**Slc6a7 – Sodium-dependent proline transporter in Rattus norvegicus**

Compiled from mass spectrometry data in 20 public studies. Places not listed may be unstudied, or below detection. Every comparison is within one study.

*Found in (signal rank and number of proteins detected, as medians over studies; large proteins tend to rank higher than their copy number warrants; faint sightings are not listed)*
lateral septum; rank 1600 of 3800 (1 study)
spinal cord; rank 2100 of 6000 (2 studies, 1900 to 2300)
hippocampus; rank 1800 of 4400 (9 studies, middle half 1600 to 1900)
neocortex; rank 1700 of 3300 (1 study)
medial amygdala; rank 2100 of 4500 (1 study)
brain; rank 2500 of 6100 (2 studies, 1800 to 3100)
nucleus accumbens; rank 3200 of 5900 (2 studies, 2700 to 3800)
medial prefrontal cortex; rank 2900 of 4500 (1 study)
frontal cortex; rank 3400 of 5800 (2 studies, 3000 to 3800)

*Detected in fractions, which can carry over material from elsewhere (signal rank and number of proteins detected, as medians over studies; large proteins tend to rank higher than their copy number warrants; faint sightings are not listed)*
brain, synaptic vesicles; rank 95 of 2300 (2 studies, 79 to 110)

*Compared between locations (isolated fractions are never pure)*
Rattus norvegicus brain; synaptic vesicle fraction vs synaptosome fraction: 22× higher (n=3)